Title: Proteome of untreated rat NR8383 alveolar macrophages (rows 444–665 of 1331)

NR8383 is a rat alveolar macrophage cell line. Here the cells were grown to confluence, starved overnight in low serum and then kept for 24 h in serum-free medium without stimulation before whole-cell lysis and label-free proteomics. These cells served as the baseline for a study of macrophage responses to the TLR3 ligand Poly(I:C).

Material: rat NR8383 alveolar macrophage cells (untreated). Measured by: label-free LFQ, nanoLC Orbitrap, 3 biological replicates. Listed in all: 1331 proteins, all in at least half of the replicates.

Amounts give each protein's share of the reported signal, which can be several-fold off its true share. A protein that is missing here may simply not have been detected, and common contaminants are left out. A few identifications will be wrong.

rank,gene_name,protein_id,protein,share (%),detected_in
444,Nlrx1,Q5FVQ8,NLR family member X1,0.034,3/3
445,Pafah1b2,O35264,Platelet-activating factor acetylhydrolase IB subunit alpha2,0.034,3/3
446,Atp5f1c,P35435,"ATP synthase F(1) complex subunit gamma, mitochondrial",0.034,3/3
447,Atl3,Q0ZHH6,Atlastin-3,0.034,3/3
448,Ybx1,P62961,Y-box-binding protein 1,0.034,3/3
449,S100a10,P05943,Protein S100-A10,0.034,3/3
450,Sfxn3,Q9JHY2,Sideroflexin-3,0.033,3/3
451,Wipf1,Q6IN36,WAS/WASL-interacting protein family member 1,0.033,3/3
452,P2rx4,P51577,P2X purinoceptor 4,0.033,3/3
453,Atp5po,Q06647,"ATP synthase peripheral stalk subunit OSCP, mitochondrial",0.033,3/3
454,Jpt1,Q6AXU6,Jupiter microtubule associated homolog 1,0.033,3/3
455,Atp2a2,P11507,Sarcoplasmic/endoplasmic reticulum calcium ATPase 2,0.033,3/3
456,Prkcd,P09215,Protein kinase C delta type,0.033,3/3
457,Cycs,P62898,"Cytochrome c, somatic",0.033,3/3
458,Abca17,E9PU17,ATP-binding cassette sub-family A member 17,0.032,3/3
459,Capn1,P97571,Calpain-1 catalytic subunit,0.032,3/3
460,Lpcat3,Q5FVN0,Lysophospholipid acyltransferase 5,0.032,3/3
461,Eno3,P15429,Beta-enolase,0.032,3/3
462,Shtn1,A0MZ67,Shootin-1,0.032,3/3
463,Vdac2,P81155,Non-selective voltage-gated ion channel VDAC2,0.032,3/3
464,Rps15a,P62246,Small ribosomal subunit protein uS8,0.032,3/3
465,Rpl10a,P62907,Large ribosomal subunit protein uL1,0.032,3/3
466,Dad1,P61805,Dolichyl-diphosphooligosaccharide--protein glycosyltransferase subunit DAD1,0.031,3/3
467,Dlat,P08461,"Dihydrolipoyllysine-residue acetyltransferase component of pyruvate dehydrogenase complex, mitochondrial",0.031,3/3
468,Hspa14,Q6AYB4,Heat shock 70 kDa protein 14,0.031,3/3
469,Fubp1,Q32PX7,Far upstream element-binding protein 1,0.031,3/3
470,Pitpna,P16446,Phosphatidylinositol transfer protein alpha isoform,0.031,3/3
471,Pdlim5,Q62920,PDZ and LIM domain protein 5,0.031,3/3
472,Aldh3b1,Q5XI42,Aldehyde dehydrogenase family 3 member B1,0.031,3/3
473,Rps10,P63326,Small ribosomal subunit protein eS10,0.031,3/3
474,Tpp2,Q64560,Tripeptidyl-peptidase 2,0.031,3/3
475,Ap2b1,P62944,AP-2 complex subunit beta,0.031,3/3
476,Dus3l,Q3KRC5,tRNA-dihydrouridine(47) synthase [NAD(P)(+)]-like,0.031,3/3
477,Chp1,P61023,Calcineurin B homologous protein 1,0.031,3/3
478,Psmb3,P40112,Proteasome subunit beta type-3,0.031,3/3
479,Flnc,D3ZHA0,Filamin-C,0.031,3/3
480,Psmb9,P28077,Proteasome subunit beta type-9,0.03,3/3
481,Arpc5,Q4KLF8,Actin-related protein 2/3 complex subunit 5,0.03,3/3
482,Erp29,P52555,Endoplasmic reticulum resident protein 29,0.03,3/3
483,Arfip1,Q9JHU5,Arfaptin-1,0.03,3/3
484,Acad11,B3DMA2,Acyl-CoA dehydrogenase family member 11,0.03,3/3
485,Apeh,P13676,Acylamino-acid-releasing enzyme,0.03,3/3
486,Fkbp4,Q9QVC8,Peptidyl-prolyl cis-trans isomerase FKBP4,0.03,3/3
487,Hsph1,Q66HA8,Heat shock protein 105 kDa,0.03,3/3
488,Acads,P15651,"Short-chain specific acyl-CoA dehydrogenase, mitochondrial",0.03,3/3
489,Atp5pb,P19511,"ATP synthase peripheral stalk subunit b, mitochondrial",0.03,3/3
490,Nln,P42676,"Neurolysin, mitochondrial",0.03,3/3
491,Stxbp2,Q62753,Syntaxin-binding protein 2,0.029,3/3
492,Atg7,Q641Y5,Ubiquitin-like modifier-activating enzyme ATG7,0.029,3/3
493,Atxn10,Q9ER24,Ataxin-10,0.029,3/3
494,Trim28,O08629,Transcription intermediary factor 1-beta,0.029,3/3
495,Inpp5d,P97573,"Phosphatidylinositol 3,4,5-trisphosphate 5-phosphatase 1",0.029,3/3
496,Cybc1,Q6AYA6,Cytochrome b-245 chaperone 1,0.029,3/3
497,Icam1,Q00238,Intercellular adhesion molecule 1,0.029,3/3
498,Rpl27a,P18445,Large ribosomal subunit protein uL15,0.029,3/3
499,Nucb2,Q9JI85,Nucleobindin-2,0.029,3/3
500,Slc25a11,P97700,Mitochondrial 2-oxoglutarate/malate carrier protein,0.029,3/3
501,Plaa,P54319,Phospholipase A-2-activating protein,0.029,3/3
502,Mgst1,P08011,Microsomal glutathione S-transferase 1,0.029,3/3
503,Erap1,Q9JJ22,Endoplasmic reticulum aminopeptidase 1,0.028,3/3
504,Akr7a2,Q8CG45,Aflatoxin B1 aldehyde reductase member 2,0.028,3/3
505,Dld,Q6P6R2,"Dihydrolipoyl dehydrogenase, mitochondrial",0.028,3/3
506,Gdi1,P50398,Rab GDP dissociation inhibitor alpha,0.028,3/3
507,Ahcy,P10760,Adenosylhomocysteinase,0.028,3/3
508,Ilk,Q99J82,Scaffold protein ILK,0.028,3/3
509,Hspe1,P26772,"10 kDa heat shock protein, mitochondrial",0.028,3/3
510,Vps35l,Q5XI83,VPS35 endosomal protein-sorting factor-like,0.028,3/3
511,Mtpn,P62775,Myotrophin,0.028,3/3
512,Idh3B,Q68FX0,"Isocitrate dehydrogenase [NAD] subunit beta, mitochondrial",0.028,3/3
513,Kcna5,P19024,Potassium voltage-gated channel subfamily A member 5,0.028,3/3
514,Gsto1,Q9Z339,Glutathione S-transferase omega-1,0.028,3/3
515,Mapre1,Q66HR2,Microtubule-associated protein RP/EB family member 1,0.027,3/3
516,Vps26a,Q6AY86,Vacuolar protein sorting-associated protein 26A,0.027,3/3
517,Mat2b,Q5U2R0,Methionine adenosyltransferase 2 subunit beta,0.027,3/3
518,Nherf1,Q9JJ19,Na(+)/H(+) exchange regulatory cofactor NHE-RF1,0.027,3/3
519,Stk10,E9PTG8,Serine/threonine-protein kinase 10,0.027,3/3
520,Prep,O70196,Prolyl endopeptidase,0.027,3/3
521,Pacsin2,Q9QY17,Protein kinase C and casein kinase substrate in neurons 2 protein,0.027,3/3
522,Slc11a1,P70553,Natural resistance-associated macrophage protein 1,0.027,3/3
523,Dnajb11,Q6TUG0,DnaJ homolog subfamily B member 11,0.027,3/3
524,Asah1,Q6P7S1,Acid ceramidase,0.027,3/3
525,Bsg,P26453,Basigin,0.027,3/3
526,Aldh4a1,P0C2X9,"Delta-1-pyrroline-5-carboxylate dehydrogenase, mitochondrial",0.027,3/3
527,Map4,Q5M7W5,Microtubule-associated protein 4,0.026,3/3
528,Farsa,Q505J8,Phenylalanine--tRNA ligase alpha subunit,0.026,3/3
529,Dynlrb1,P62628,Dynein light chain roadblock-type 1,0.026,3/3
530,Ruvbl1,P60123,RuvB-like 1,0.026,3/3
531,Rpl24,P83732,Large ribosomal subunit protein eL24,0.026,3/3
532,Aldh1l1,P28037,Cytosolic 10-formyltetrahydrofolate dehydrogenase,0.026,3/3
533,Stoml2,Q4FZT0,"Stomatin-like protein 2, mitochondrial",0.026,3/3
534,Rpl13a,P35427,Large ribosomal subunit protein uL13,0.026,2/3
535,Rps24,P62850,Small ribosomal subunit protein eS24,0.026,3/3
536,Thop1,P24155,Thimet oligopeptidase,0.025,3/3
537,Ermp1,Q6UPR8,Endoplasmic reticulum metallopeptidase 1,0.025,3/3
538,Fbl,P22509,rRNA 2'-O-methyltransferase fibrillarin,0.025,3/3
539,Srprb,Q4FZX7,Signal recognition particle receptor subunit beta,0.025,3/3
540,Copg1,Q4AEF8,Coatomer subunit gamma-1,0.025,3/3
541,Rpl27,P61354,Large ribosomal subunit protein eL27,0.025,3/3
542,Alox5,P12527,Polyunsaturated fatty acid 5-lipoxygenase,0.025,3/3
543,Dnm1l,O35303,Dynamin-1-like protein,0.025,3/3
544,Psma7,P48004,Proteasome subunit alpha type-7,0.025,3/3
545,Ube2z,Q3B7D1,Ubiquitin-conjugating enzyme E2 Z,0.025,3/3
546,Rps18,P62271,Small ribosomal subunit protein uS13,0.025,3/3
547,Snrpb/Snrpn,P17136,Small nuclear ribonucleoprotein-associated protein B,0.025,3/3
548,Snrnp200,F1LNJ2,U5 small nuclear ribonucleoprotein 200 kDa helicase,0.025,3/3
549,Ap1m1,Q32Q06,AP-1 complex subunit mu-1,0.024,3/3
550,Hint1,P62959,Adenosine 5'-monophosphoramidase HINT1,0.024,3/3
551,Ppib,P24368,Peptidyl-prolyl cis-trans isomerase B,0.024,3/3
552,Dab2,O88797,Disabled homolog 2,0.024,3/3
553,Acox1,P07872,Peroxisomal acyl-coenzyme A oxidase 1,0.024,3/3
554,Twf1,Q5RJR2,Twinfilin-1,0.024,3/3
555,Tuba3a,Q68FR8,Tubulin alpha-3 chain,0.024,3/3
556,Ddt,P80254,D-dopachrome decarboxylase,0.024,3/3
557,Rasa1,P50904,Ras GTPase-activating protein 1,0.024,3/3
558,Ykt6,Q5EGY4,Synaptobrevin homolog YKT6,0.024,3/3
559,Atp6v1f,P50408,V-type proton ATPase subunit F,0.024,3/3
560,Aga,P30919,N(4)-(Beta-N-acetylglucosaminyl)-L-asparaginase,0.023,3/3
561,St13,P50503,Hsc70-interacting protein,0.023,3/3
562,Purb,Q68A21,Transcriptional regulator protein Pur-beta,0.023,3/3
563,Prpf19,Q9JMJ4,Pre-mRNA-processing factor 19,0.023,3/3
564,Acp1,P41498,Low molecular weight phosphotyrosine protein phosphatase,0.023,3/3
565,Asl,P20673,Argininosuccinate lyase,0.023,3/3
566,Cpped1,Q66H71,Serine/threonine-protein phosphatase CPPED1,0.023,3/3
567,Rps12,P63324,Small ribosomal subunit protein eS12,0.023,3/3
568,Lrrfip1,Q66HF9,Leucine-rich repeat flightless-interacting protein 1,0.023,3/3
569,Paics,P51583,Bifunctional phosphoribosylaminoimidazole carboxylase/phosphoribosylaminoimidazole succinocarboxamide synthetase,0.023,3/3
570,Ubqln1,Q9JJP9,Ubiquilin-1,0.023,3/3
571,Nceh1,B2GV54,Neutral cholesterol ester hydrolase 1,0.023,3/3
572,Nmt1,Q8K1Q0,Glycylpeptide N-tetradecanoyltransferase 1,0.023,3/3
573,Il1rn,P25086,Interleukin-1 receptor antagonist protein,0.023,3/3
574,Galns,Q32KJ6,N-acetylgalactosamine-6-sulfatase,0.023,3/3
575,Ptbp1,Q00438,Polypyrimidine tract-binding protein 1,0.022,3/3
576,Pgrmc2,Q5XIU9,Membrane-associated progesterone receptor component 2,0.022,3/3
577,RT1-Aw2,P15978,"Class I histocompatibility antigen, Non-RT1.A alpha-1 chain",0.022,3/3
578,Stx7,O70257,Syntaxin-7,0.022,3/3
579,Rpl23a,P62752,Large ribosomal subunit protein uL23,0.022,3/3
580,Cmpk1,Q4KM73,UMP-CMP kinase,0.022,3/3
581,Septin9,Q9QZR6,Septin-9,0.022,3/3
582,Rps27l/Rps27,P24051,Small ribosomal subunit protein eS27-like,0.021,3/3
583,Psmb2,P40307,Proteasome subunit beta type-2,0.021,3/3
584,Tep1,O08653,Telomerase protein component 1,0.021,3/3
585,Ssr4,Q07984,Translocon-associated protein subunit delta,0.021,3/3
586,Ddx1,Q641Y8,ATP-dependent RNA helicase DDX1,0.021,3/3
587,Clta,P08081,Clathrin light chain A,0.021,3/3
588,Ncl,P13383,Nucleolin,0.021,3/3
589,Abhd14b,Q6DGG1,Putative protein-lysine deacylase ABHD14B,0.021,3/3
590,Gmps,Q4V7C6,GMP synthase [glutamine-hydrolyzing],0.021,3/3
591,Kif5b,Q2PQA9,Kinesin-1 heavy chain,0.021,3/3
592,Cpne7/Cpne9,H1UBN0,Copine-7,0.021,3/3
593,Stx12,G3V7P1,Syntaxin-12,0.021,3/3
594,Gmppa,Q5XIC1,Mannose-1-phosphate guanylyltransferase regulatory subunit alpha,0.021,3/3
595,Trim3,O70277,Tripartite motif-containing protein 3,0.021,3/3
596,Eif5b,B2GUV7,Eukaryotic translation initiation factor 5B,0.02,3/3
597,Htt,P51111,Huntingtin,0.02,3/3
598,Rpl26,P12749,Large ribosomal subunit protein uL24,0.02,3/3
599,Rpl23,P62832,Large ribosomal subunit protein uL14,0.02,3/3
600,Lman1,Q62902,Protein ERGIC-53,0.02,3/3
601,Impdh2,E9PU28,Inosine-5'-monophosphate dehydrogenase 2,0.02,3/3
602,Lipa,Q64194,Lysosomal acid lipase/cholesteryl ester hydrolase,0.02,3/3
603,Rbm47,Q66H68,RNA-binding protein 47,0.02,3/3
604,Fam136a,B0BN94,Protein FAM136A,0.02,3/3
605,Echdc1,Q6AYG5,Ethylmalonyl-CoA decarboxylase,0.02,3/3
606,Aldh3a2,P30839,Aldehyde dehydrogenase family 3 member A2,0.02,3/3
607,Ufd1,Q9ES53,Ubiquitin recognition factor in ER-associated degradation protein 1,0.02,3/3
608,Gsr,P70619,Glutathione reductase,0.02,3/3
609,Blmh,P70645,Bleomycin hydrolase,0.02,3/3
610,Rnpep,O09175,Aminopeptidase B,0.02,3/3
611,Aarsd1,Q5XI97,Alanyl-tRNA editing protein Aarsd1,0.02,3/3
612,Hyou1,Q63617,Hypoxia up-regulated protein 1,0.02,3/3
613,Pdlim4,P36202,PDZ and LIM domain protein 4,0.02,3/3
614,Aldh7a1,Q64057,Alpha-aminoadipic semialdehyde dehydrogenase,0.02,3/3
615,Ptpn1,P20417,Tyrosine-protein phosphatase non-receptor type 1,0.02,3/3
616,Hsd11b1,P16232,11-beta-hydroxysteroid dehydrogenase 1,0.02,3/3
617,Aimp2,Q32PX2,Aminoacyl tRNA synthase complex-interacting multifunctional protein 2,0.02,3/3
618,Cyb5b,P04166,Cytochrome b5 type B,0.02,3/3
619,Atad3a,Q3KRE0,ATPase family AAA domain-containing protein 3A,0.02,3/3
620,Slc25a3,P16036,Solute carrier family 25 member 3,0.02,3/3
621,Acadvl,P45953,"Very long-chain specific acyl-CoA dehydrogenase, mitochondrial",0.02,3/3
622,Nploc4,Q9ES54,Nuclear protein localization protein 4 homolog,0.019,3/3
623,Lyn,Q07014,Tyrosine-protein kinase Lyn,0.019,3/3
624,Myh10,Q9JLT0,Myosin-10,0.019,3/3
625,Pcca,P14882,"Propionyl-CoA carboxylase alpha chain, mitochondrial",0.019,3/3
626,Eif4a3,Q3B8Q2,Eukaryotic initiation factor 4A-III,0.019,3/3
627,Ccdc47,Q5U2X6,PAT complex subunit CCDC47,0.019,3/3
628,Ptpre,B2GV87,Receptor-type tyrosine-protein phosphatase epsilon,0.019,3/3
629,Vamp3,P63025,Vesicle-associated membrane protein 3,0.018,3/3
630,Plcb3,Q99JE6,"1-phosphatidylinositol 4,5-bisphosphate phosphodiesterase beta-3",0.018,3/3
631,Slc25a4,Q05962,ADP/ATP translocase 1,0.018,3/3
632,Acot2,O55171,"Acyl-coenzyme A thioesterase 2, mitochondrial",0.018,3/3
633,Map2k1,Q01986,Dual specificity mitogen-activated protein kinase kinase 1,0.018,3/3
634,Pycr3,Q5PQJ6,Pyrroline-5-carboxylate reductase 3,0.018,3/3
635,Rap1b,Q62636,Ras-related protein Rap-1b,0.018,3/3
636,Emd,Q63190,Emerin,0.018,3/3
637,Vdac3,Q9R1Z0,Non-selective voltage-gated ion channel VDAC3,0.018,3/3
638,Idh3g,P41565,"Isocitrate dehydrogenase [NAD] subunit gamma 1, mitochondrial",0.018,3/3
639,Hsd17b12,Q6P7R8,Very-long-chain 3-oxoacyl-CoA reductase,0.018,3/3
640,Akr1b1,P07943,Aldo-keto reductase family 1 member B1,0.018,3/3
641,Rras,D3Z8L7,Ras-related protein R-Ras,0.018,3/3
642,Eif3e,Q641X8,Eukaryotic translation initiation factor 3 subunit E,0.018,3/3
643,Cox4i1,P10888,"Cytochrome c oxidase subunit 4 isoform 1, mitochondrial",0.018,3/3
644,Rad23b,Q4KMA2,UV excision repair protein RAD23 homolog B,0.017,3/3
645,Pdxk,O35331,Pyridoxal kinase,0.017,3/3
646,Tmed10,Q63584,Transmembrane emp24 domain-containing protein 10,0.017,3/3
647,Fdps,P05369,Farnesyl pyrophosphate synthase,0.017,3/3
648,Slc2a1,P11167,"Solute carrier family 2, facilitated glucose transporter member 1",0.017,3/3
649,Rab18,Q5EB77,Ras-related protein Rab-18,0.017,3/3
650,Vav1,P54100,Proto-oncogene vav,0.017,3/3
651,Pdk1,Q63065,"[Pyruvate dehydrogenase (acetyl-transferring)] kinase isozyme 1, mitochondrial",0.017,3/3
652,Man2c1,P21139,Alpha-mannosidase 2C1,0.017,3/3
653,Xdh,P22985,Xanthine dehydrogenase/oxidase,0.017,3/3
654,Plcg2,P24135,"1-phosphatidylinositol 4,5-bisphosphate phosphodiesterase gamma-2",0.017,3/3
655,Chd5,D3ZD32,Chromodomain-helicase-DNA-binding protein 5,0.017,3/3
656,Aldh6a1,Q02253,"Methylmalonate-semialdehyde/malonate-semialdehyde dehydrogenase [acylating], mitochondrial",0.017,3/3
657,Ap2m1,P84092,AP-2 complex subunit mu,0.017,3/3
658,Tm9sf2,Q66HG5,Transmembrane 9 superfamily member 2,0.017,3/3
659,Rab21,Q6AXT5,Ras-related protein Rab-21,0.017,3/3
660,Amdhd2,Q5BJY6,N-acetylglucosamine-6-phosphate deacetylase,0.017,3/3
661,Nucb1,Q63083,Nucleobindin-1,0.017,3/3
662,Sub1,Q63396,Activated RNA polymerase II transcriptional coactivator p15,0.017,3/3
663,Plaur,P49616,Urokinase plasminogen activator surface receptor,0.017,3/3
664,Ctbp1,Q9Z2F5,C-terminal-binding protein 1,0.017,3/3
665,Rbbp7,Q71UF4,Histone-binding protein RBBP7,0.017,3/3